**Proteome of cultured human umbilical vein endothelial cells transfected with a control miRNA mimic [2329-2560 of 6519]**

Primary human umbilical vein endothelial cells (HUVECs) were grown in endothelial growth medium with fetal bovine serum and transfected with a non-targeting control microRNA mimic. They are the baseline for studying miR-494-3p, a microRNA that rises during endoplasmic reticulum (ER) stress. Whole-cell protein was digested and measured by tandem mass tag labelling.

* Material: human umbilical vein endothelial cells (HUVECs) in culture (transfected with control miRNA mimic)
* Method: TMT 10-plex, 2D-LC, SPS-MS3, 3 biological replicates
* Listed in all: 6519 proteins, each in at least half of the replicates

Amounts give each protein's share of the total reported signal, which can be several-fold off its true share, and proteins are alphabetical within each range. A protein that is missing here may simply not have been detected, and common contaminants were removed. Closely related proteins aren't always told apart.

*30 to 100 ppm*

| Symbol | Protein id | Name |
| --- | --- | --- |
| AAMDC | Q9H7C9 | Mth938 domain-containing protein |
| AASS | Q9UDR5 | Alpha-aminoadipic semialdehyde synthase, mitochondrial |
| ABCC4 | O15439 | ATP-binding cassette sub-family C member 4 |
| ADI1 | Q9BV57 | Acireductone dioxygenase |
| AKT1S1 | Q96B36 | Proline-rich AKT1 substrate 1 |
| ALDH4A1 | P30038 | Delta-1-pyrroline-5-carboxylate dehydrogenase, mitochondrial |
| ALG5 | Q9Y673 | Dolichyl-phosphate beta-glucosyltransferase |
| ANO10 | Q9NW15 | Anoctamin-10 |
| AP1S1 | P61966 | AP-1 complex subunit sigma-1A |
| APIP | Q96GX9 | Methylthioribulose-1-phosphate dehydratase |
| ARID1A | O14497 | AT-rich interactive domain-containing protein 1A |
| ARL8B | Q9NVJ2 | ADP-ribosylation factor-like protein 8B |
| ARMCX1 | Q9P291 | Armadillo repeat-containing X-linked protein 1 |
| ARMCX3 | Q9UH62 | Armadillo repeat-containing X-linked protein 3 |
| ARRB1 | P49407 | Beta-arrestin-1 |
| ATP6AP1 | Q15904 | V-type proton ATPase subunit S1 |
| ATP6V0A1 | Q93050 | V-type proton ATPase 116 kDa subunit a 1 |
| BPGM | P07738 | Bisphosphoglycerate mutase |
| BRD9 | Q9H8M2 | Bromodomain-containing protein 9 |
| CARD8 | Q9Y2G2 | Caspase recruitment domain-containing protein 8 |
| CASP4 | P49662 | Caspase-4 |
| CBL | P22681 | E3 ubiquitin-protein ligase CBL |
| CC2D1A | Q6P1N0 | Coiled-coil and C2 domain-containing protein 1A |
| CCDC12 | Q8WUD4 | Coiled-coil domain-containing protein 12 |
| CCDC93 | Q567U6 | Coiled-coil domain-containing protein 93 |
| CCS | O14618 | Copper chaperone for superoxide dismutase |
| CD2BP2 | O95400 | CD2 antigen cytoplasmic tail-binding protein 2 |
| CD46 | P15529 | Membrane cofactor protein |
| CERS2 | Q96G23 | Ceramide synthase 2 |
| CFDP1 | Q9UEE9 | Craniofacial development protein 1 |
| CHAMP1 | Q96JM3 | Chromosome alignment-maintaining phosphoprotein 1 |
| CHLSN | Q9BRJ6 | Protein cholesin |
| CHMP2B | Q9UQN3 | Charged multivesicular body protein 2b |
| CHMP7 | Q8WUX9 | Charged multivesicular body protein 7 |
| CLPB | Q9H078 | Mitochondrial disaggregase |
| CMAS | Q8NFW8 | N-acylneuraminate cytidylyltransferase |
| CMTM6 | Q9NX76 | CKLF-like MARVEL transmembrane domain-containing protein 6 |
| CNOT9 | Q92600 | CCR4-NOT transcription complex subunit 9 |
| COMMD2 | Q86X83 | COMM domain-containing protein 2 |
| CPT2 | P23786 | Carnitine O-palmitoyltransferase 2, mitochondrial |
| CRP | P02741 | C-reactive protein |
| CWF19L1 | Q69YN2 | CWF19-like protein 1 |
| CYC1 | P08574 | Cytochrome c1, heme protein, mitochondrial |
| CYRIB | Q9NUQ9 | CYFIP-related Rac1 interactor B |
| DAP | P51397 | Death-associated protein 1 |
| DCTD | P32321 | Deoxycytidylate deaminase |
| DDI2 | Q5TDH0 | Protein DDI1 homolog 2 |
| DDX56 | Q9NY93 | Probable ATP-dependent RNA helicase DDX56 |
| DHX38 | Q92620 | Pre-mRNA-splicing factor ATP-dependent RNA helicase PRP16 |
| DIABLO | Q9NR28 | Diablo IAP-binding mitochondrial protein |
| DNMT1 | P26358 | DNA (cytosine-5)-methyltransferase 1 |
| DNPH1 | O43598 | 5-hydroxymethyl-dUMP N-hydrolase |
| DOCK1 | Q14185 | Dedicator of cytokinesis protein 1 |
| DOCK10 | Q96BY6 | Dedicator of cytokinesis protein 10 |
| DOCK6 | Q96HP0 | Dedicator of cytokinesis protein 6 |
| DOCK7 | Q96N67 | Dedicator of cytokinesis protein 7 |
| DUSP12 | Q9UNI6 | Dual specificity protein phosphatase 12 |
| EIF1AX | P47813 | Eukaryotic translation initiation factor 1A, X-chromosomal |
| EIF2D | P41214 | Eukaryotic translation initiation factor 2D |
| ELAC2 | Q9BQ52 | Zinc phosphodiesterase ELAC protein 2 |
| EMC3 | Q9P0I2 | ER membrane protein complex subunit 3 |
| ENO2 | P09104 | Gamma-enolase |
| EPHB2 | P29323 | Ephrin type-B receptor 2 |
| ERC2 | O15083 | ERC protein 2 |
| EXOC6 | Q8TAG9 | Exocyst complex component 6 |
| FAF2 | Q96CS3 | FAS-associated factor 2 |
| FBXO22 | Q8NEZ5 | F-box only protein 22 |
| FHL3 | Q13643 | Four and a half LIM domains protein 3 |
| FKBP7 | Q9Y680 | Peptidyl-prolyl cis-trans isomerase FKBP7 |
| FLRT2 | O43155 | Leucine-rich repeat transmembrane protein FLRT2 |
| FTSJ1 | Q9UET6 | tRNA (cytidine(32)/guanosine(34)-2'-O)-methyltransferase |
| FYCO1 | Q9BQS8 | FYVE and coiled-coil domain-containing protein 1 |
| GABARAPL2 | P60520 | Gamma-aminobutyric acid receptor-associated protein-like 2 |
| GABPA | Q06546 | GA-binding protein alpha chain |
| GAR1 | Q9NY12 | H/ACA ribonucleoprotein complex subunit 1 |
| GLMN | Q92990 | Glomulin |
| GNA13 | Q14344 | Guanine nucleotide-binding protein subunit alpha-13 |
| GNAI3 | P08754 | Guanine nucleotide-binding protein G(i) subunit alpha-3 |
| GOLIM4 | O00461 | Golgi integral membrane protein 4 |
| GOLM1 | Q8NBJ4 | Golgi membrane protein 1 |
| GPD1L | Q8N335 | Glycerol-3-phosphate dehydrogenase 1-like protein |
| GRWD1 | Q9BQ67 | Glutamate-rich WD repeat-containing protein 1 |
| GSK3B | P49841 | Glycogen synthase kinase-3 beta |
| GTF2F1 | P35269 | General transcription factor IIF subunit 1 |
| HCCS | P53701 | Holocytochrome c-type synthase |
| HDGFL3 | Q9Y3E1 | Hepatoma-derived growth factor-related protein 3 |
| HINT2 | Q9BX68 | Adenosine 5'-monophosphoramidase HINT2 |
| HMGN1 | P05114 | Non-histone chromosomal protein HMG-14 |
| HOMER3 | Q9NSC5 | Homer protein homolog 3 |
| HYI | Q5T013 | Putative hydroxypyruvate isomerase |
| IFT27 | Q9BW83 | Intraflagellar transport protein 27 homolog |
| IGBP1 | P78318 | Immunoglobulin-binding protein 1 |
| IKBKG | Q9Y6K9 | NF-kappa-B essential modulator |
| ITGA3 | P26006 | Integrin alpha-3 |
| ITGB5 | P18084 | Integrin beta-5 |
| IWS1 | Q96ST2 | Protein IWS1 homolog |
| KCNQ5 | Q9NR82 | Potassium voltage-gated channel subfamily KQT member 5 |
| KIF1C | O43896 | Kinesin-like protein KIF1C |
| KIF27 | Q86VH2 | Kinesin-like protein KIF27 |
| KPNA1 | P52294 | Importin subunit alpha-5 |
| KRR1 | Q13601 | KRR1 small subunit processome component homolog |
| LARP4 | Q71RC2 | La-related protein 4 |
| LMF2 | Q9BU23 | Lipase maturation factor 2 |
| LNPEP | Q9UIQ6 | Leucyl-cystinyl aminopeptidase |
| LRSAM1 | Q6UWE0 | E3 ubiquitin-protein ligase LRSAM1 |
| LXN | Q9BS40 | Latexin |
| LZTFL1 | Q9NQ48 | Leucine zipper transcription factor-like protein 1 |
| MAP7D1 | Q3KQU3 | MAP7 domain-containing protein 1 |
| MCCC2 | Q9HCC0 | Methylcrotonoyl-CoA carboxylase beta chain, mitochondrial |
| MCF2L | O15068 | Guanine nucleotide exchange factor DBS |
| MICAL2 | O94851 | [F-actin]-monooxygenase MICAL2 |
| MMS19 | Q96T76 | MMS19 nucleotide excision repair protein homolog |
| MPP1 | Q00013 | 55 kDa erythrocyte membrane protein |
| MPZL1 | O95297 | Myelin protein zero-like protein 1 |
| MRPL19 | P49406 | Large ribosomal subunit protein bL19m |
| MRPL2 | Q5T653 | Large ribosomal subunit protein uL2m |
| MRPL27 | Q9P0M9 | Large ribosomal subunit protein bL27m |
| MRPL37 | Q9BZE1 | Large ribosomal subunit protein mL37 |
| MRPL47 | Q9HD33 | Large ribosomal subunit protein uL29m |
| MRPS6 | P82932 | Small ribosomal subunit protein bS6m |
| MTCH2 | Q9Y6C9 | Mitochondrial carrier homolog 2 |
| MVD | P53602 | Diphosphomevalonate decarboxylase |
| MYO10 | Q9HD67 | Unconventional myosin-X |
| NAA20 | P61599 | N-alpha-acetyltransferase 20 |
| NAPRT | Q6XQN6 | Nicotinate phosphoribosyltransferase |
| NDUFA11 | Q86Y39 | NADH dehydrogenase [ubiquinone] 1 alpha subcomplex subunit 11 |
| NDUFA2 | O43678 | NADH dehydrogenase [ubiquinone] 1 alpha subcomplex subunit 2 |
| NDUFAF2 | Q8N183 | NADH dehydrogenase [ubiquinone] 1 alpha subcomplex assembly factor 2 |
| NEK9 | Q8TD19 | Serine/threonine-protein kinase Nek9 |
| NF2 | P35240 | Merlin |
| NHERF2 | Q15599 | Na(+)/H(+) exchange regulatory cofactor NHE-RF2 |
| NIP7 | Q9Y221 | 60S ribosome subunit biogenesis protein NIP7 homolog |
| NIPSNAP1 | Q9BPW8 | Protein NipSnap homolog 1 |
| NIPSNAP3A | Q9UFN0 | Protein NipSnap homolog 3A |
| NMI | Q13287 | N-myc-interactor |
| NOSIP | Q9Y314 | Nitric oxide synthase-interacting protein |
| NSA2 | O95478 | Ribosome biogenesis protein NSA2 homolog |
| NUDT2 | P50583 | Bis(5'-nucleosyl)-tetraphosphatase [asymmetrical] |
| NUP43 | Q8NFH3 | Nucleoporin Nup43 |
| OR1M1 | Q8NGA1 | Olfactory receptor 1M1 |
| OSBPL8 | Q9BZF1 | Oxysterol-binding protein-related protein 8 |
| OSBPL9 | Q96SU4 | Oxysterol-binding protein-related protein 9 |
| PCK2 | Q16822 | Phosphoenolpyruvate carboxykinase [GTP], mitochondrial |
| PDCD10 | Q9BUL8 | Programmed cell death protein 10 |
| PDCD4 | Q53EL6 | Programmed cell death protein 4 |
| PDE12 | Q6L8Q7 | 2',5'-phosphodiesterase 12 |
| PDXDC1 | Q6P996 | Pyridoxal-dependent decarboxylase domain-containing protein 1 |
| PELO | Q9BRX2 | Protein pelota homolog |
| PHF5A | Q7RTV0 | PHD finger-like domain-containing protein 5A |
| PI4K2A | Q9BTU6 | Phosphatidylinositol 4-kinase type 2-alpha |
| PIGK | Q92643 | GPI-anchor transamidase |
| PIGT | Q969N2 | GPI-anchor transamidase component PIGT |
| PIK3C3 | Q8NEB9 | Phosphatidylinositol 3-kinase catalytic subunit type 3 |
| PNKP | Q96T60 | Bifunctional polynucleotide phosphatase/kinase |
| PNO1 | Q9NRX1 | RNA-binding protein PNO1 |
| POGZ | Q7Z3K3 | Pogo transposable element with ZNF domain |
| POLDIP2 | Q9Y2S7 | Polymerase delta-interacting protein 2 |
| POLDIP3 | Q9BY77 | Polymerase delta-interacting protein 3 |
| POLR2C | P19387 | DNA-directed RNA polymerase II subunit RPB3 |
| PPP1R10 | Q96QC0 | Serine/threonine-protein phosphatase 1 regulatory subunit 10 |
| PPP2CA | P67775 | Serine/threonine-protein phosphatase 2A catalytic subunit alpha isoform |
| PPP2R1B | P30154 | Serine/threonine-protein phosphatase 2A 65 kDa regulatory subunit A beta isoform |
| PPP2R5D | Q14738 | Serine/threonine-protein phosphatase 2A 56 kDa regulatory subunit delta isoform |
| PQBP1 | O60828 | Polyglutamine-binding protein 1 |
| PSME4 | Q14997 | Proteasome activator complex subunit 4 |
| PTRH2 | Q9Y3E5 | Peptidyl-tRNA hydrolase 2, mitochondrial |
| PURB | Q96QR8 | Transcriptional regulator protein Pur-beta |
| PUS7 | Q96PZ0 | Pseudouridylate synthase 7 homolog |
| RAB10 | P61026 | Ras-related protein Rab-10 |
| RAB12 | Q6IQ22 | Ras-related protein Rab-12 |
| RAB22A | Q9UL26 | Ras-related protein Rab-22A |
| RABEP2 | Q9H5N1 | Rab GTPase-binding effector protein 2 |
| RABGGTB | P53611 | Geranylgeranyl transferase type-2 subunit beta |
| RALB | P11234 | Ras-related protein Ral-B |
| RAP1A | P62834 | Ras-related protein Rap-1A |
| RASA1 | P20936 | Ras GTPase-activating protein 1 |
| RBM17 | Q96I25 | Splicing factor 45 |
| RELCH | Q9P260 | RAB11-binding protein RELCH |
| RFTN1 | Q14699 | Raftlin |
| RGS10 | O43665 | Regulator of G-protein signaling 10 |
| RIPOR1 | Q6ZS17 | Rho family-interacting cell polarization regulator 1 |
| RMDN3 | Q96TC7 | Regulator of microtubule dynamics protein 3 |
| RNMT | O43148 | mRNA cap guanine-N(7) methyltransferase |
| RPRD1B | Q9NQG5 | Regulation of nuclear pre-mRNA domain-containing protein 1B |
| RPS28 | P62857 | Small ribosomal subunit protein eS28 |
| RSF1 | Q96T23 | Remodeling and spacing factor 1 |
| RTN3 | O95197 | Reticulon-3 |
| SCOC | Q9UIL1 | Short coiled-coil protein |
| SCYL1 | Q96KG9 | N-terminal kinase-like protein |
| SEC61B | P60468 | Protein transport protein Sec61 subunit beta |
| SELENOH | Q8IZQ5 | Selenoprotein H |
| SEPTIN8 | Q92599 | Septin-8 |
| SERPINF1 | P36955 | Pigment epithelium-derived factor |
| SF3B6 | Q9Y3B4 | Splicing factor 3B subunit 6 |
| SH3GLB2 | Q9NR46 | Endophilin-B2 |
| SHANK3 | Q9BYB0 | SH3 and multiple ankyrin repeat domains protein 3 |
| SLC12A2 | P55011 | Solute carrier family 12 member 2 |
| SLC25A20 | O43772 | Mitochondrial carnitine/acylcarnitine carrier protein |
| SLC25A4 | P12235 | ADP/ATP translocase 1 |
| SLC27A4 | Q6P1M0 | Long-chain fatty acid transport protein 4 |
| SLC29A1 | Q99808 | Equilibrative nucleoside transporter 1 |
| SLC2A1 | P11166 | Solute carrier family 2, facilitated glucose transporter member 1 |
| SLC38A10 | Q9HBR0 | Solute carrier family 38 member 10 |
| SMIM12 | Q96EX1 | Small integral membrane protein 12 |
| SNRPE | P62304 | Small nuclear ribonucleoprotein E |
| SORBS2 | O94875 | Sorbin and SH3 domain-containing protein 2 |
| SPCS3 | P61009 | Signal peptidase complex subunit 3 |
| SPTLC2 | O15270 | Serine palmitoyltransferase 2 |
| SUPV3L1 | Q8IYB8 | ATP-dependent RNA helicase SUPV3L1, mitochondrial |
| TBK1 | Q9UHD2 | Serine/threonine-protein kinase TBK1 |
| TCAF1 | Q9Y4C2 | TRPM8 channel-associated factor 1 |
| TEX10 | Q9NXF1 | Testis-expressed protein 10 |
| THOC3 | Q96J01 | THO complex subunit 3 |
| THYN1 | Q9P016 | Thymocyte nuclear protein 1 |
| TRIO | O75962 | Triple functional domain protein |
| TSR1 | Q2NL82 | Pre-rRNA-processing protein TSR1 homolog |
| TTN | Q8WZ42 | Titin |
| TXNL4A | P83876 | Thioredoxin-like protein 4A |
| UBE2Z | Q9H832 | Ubiquitin-conjugating enzyme E2 Z |
| UBQLN4 | Q9NRR5 | Ubiquilin-4 |
| UBR5 | O95071 | E3 ubiquitin-protein ligase UBR5 |
| USP4 | Q13107 | Ubiquitin carboxyl-terminal hydrolase 4 |
| UTP15 | Q8TED0 | U3 small nucleolar RNA-associated protein 15 homolog |
| UTP25 | Q68CQ4 | U3 small nucleolar RNA-associated protein 25 homolog |
| VAV2 | P52735 | Guanine nucleotide exchange factor VAV2 |
| WASF2 | Q9Y6W5 | Actin-binding protein WASF2 |
| WDR11 | Q9BZH6 | WD repeat-containing protein 11 |
| XRN1 | Q8IZH2 | 5'-3' exoribonuclease 1 |
| YTHDF2 | Q9Y5A9 | YTH domain-containing family protein 2 |
| ZNF326 | Q5BKZ1 | DBIRD complex subunit ZNF326 |
| ZNRD2 | O60232 | Protein ZNRD2 |
| ZW10 | O43264 | Centromere/kinetochore protein zw10 homolog |